**SCO0384 Membrane protein in Streptomyces coelicolor**

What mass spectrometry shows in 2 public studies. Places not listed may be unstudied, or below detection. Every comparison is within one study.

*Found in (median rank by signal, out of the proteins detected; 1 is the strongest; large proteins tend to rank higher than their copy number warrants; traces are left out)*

- cultured cells  #1400 of 2100 (1 study)

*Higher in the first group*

- 65 h vs 33 h after inoculation (after vs before phosphate depletion) [mycelium of Streptomyces coelicolor M1152 from batch fermentations]: quantified only in M1152 65 h (n=3)
- strain 2H1A vs wild type [Streptomyces coelicolor colonies grown on SFM agar]: 1.6x (n=3)
- strain 2H1I vs wild type [Streptomyces coelicolor colonies grown on SFM agar]: 1.7x (n=3)
- strain 9H1A vs wild type [Streptomyces coelicolor colonies grown on SFM agar]: 1.8x (n=3)